Drosophila melanogaster Bckdha – 2-oxoisovalerate dehydrogenase subunit alpha

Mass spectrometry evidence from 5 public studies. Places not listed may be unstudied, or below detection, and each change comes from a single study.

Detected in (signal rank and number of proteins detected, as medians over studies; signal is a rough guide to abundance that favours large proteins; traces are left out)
prepupa | rank 1700 of 6900 (1 study)
midgut | rank 1000 of 1900 (2 studies, 770 to 1200)
larva | rank 1800 of 5100 (2 studies, 1500 to 2200)
testis | rank 2600 of 5700 (1 study)

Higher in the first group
heterozygous dilp1 mutation vs mtDNA mutator alone — whole third instar Drosophila melanogaster larvae — 1.5× (n=4)